# murA – UDP-N-acetylglucosamine 1-carboxyvinyltransferase, Pseudomonas aeruginosa [Q9HVW7]

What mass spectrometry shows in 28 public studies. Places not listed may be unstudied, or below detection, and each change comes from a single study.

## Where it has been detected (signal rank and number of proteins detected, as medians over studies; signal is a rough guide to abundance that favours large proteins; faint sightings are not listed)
- cultured cells (Pseudomonas aeruginosa with Pseudomonas phage phiKZ) — no. 170 of 3000 (2 studies, 140 to 190)
- cultured cells (Pseudomonas aeruginosa with Pseudomonas phage WCHPA-P1) — no. 310 of 3400 (1 study)
- intracellular in epithelial cells (Pseudomonas aeruginosa with Homo sapiens) — no. 430 of 4200 (1 study)
- cultured cells — no. 340 of 2600 (21 studies, middle half 240 to 400)

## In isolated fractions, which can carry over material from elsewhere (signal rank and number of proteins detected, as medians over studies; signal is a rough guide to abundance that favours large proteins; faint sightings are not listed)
- cultured cells, extracellular vesicles — no. 150 of 1800 (1 study)
- cultured cells, soluble fraction — no. 180 of 2200 (1 study)
- cultured cells, polyphosphate granule-enriched pellet — no. 110 of 720 (1 study)
- cultured cells, cell surface — no. 120 of 930 (1 study)
- cultured cells, membranes — no. 480 of 3600 (1 study)

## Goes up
- nutrient-replete growth vs 48 h nitrogen starvation, in Pseudomonas aeruginosa UCBPP-PA14 cells in MOPS minimal medium: 2.4-fold (n=4)

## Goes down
- carbenicillin (4 h) vs untreated 4 h control, in Pseudomonas aeruginosa clinical isolate LESB58 grown in cation-adjusted Mueller-Hinton broth: 1.5-fold (n=4)
- 10 h vs 1 h of growth, in Pseudomonas aeruginosa PA14 liquid cultures: 1.5-fold (n=4)